# CCR6 (C-C chemokine receptor type 6), Homo sapiens

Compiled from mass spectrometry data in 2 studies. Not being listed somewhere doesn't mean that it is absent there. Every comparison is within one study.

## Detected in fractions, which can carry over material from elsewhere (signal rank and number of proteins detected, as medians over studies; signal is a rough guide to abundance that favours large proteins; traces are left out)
- B cells, cell surface | rank 34 of 380 (1 study)
- B cells, cell surface (Homo sapiens with Human gammaherpesvirus 4) | rank 47 of 410 (1 study)

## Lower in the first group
- EBV infection (2 days) vs uninfected [primary B cells isolated from human peripheral blood and cultured]: 1.4-fold (n=3)
- EBV infection (4 days) vs uninfected [primary B cells isolated from human peripheral blood and cultured]: 1.8-fold (n=3)
- EBV infection (7 days) vs uninfected [primary B cells isolated from human peripheral blood and cultured]: 2.1-fold (n=3)
- EBV infection (14 days) vs uninfected [primary B cells isolated from human peripheral blood and cultured]: 2.9-fold (n=3)
- EBV infection (28 days) vs uninfected [primary B cells isolated from human peripheral blood and cultured]: 3.3-fold (n=3)

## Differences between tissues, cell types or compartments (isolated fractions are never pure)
- membrane/organelle fraction vs cytosol, resting cells [Homo sapiens CD4+ T cells]: 8-fold higher (n=3)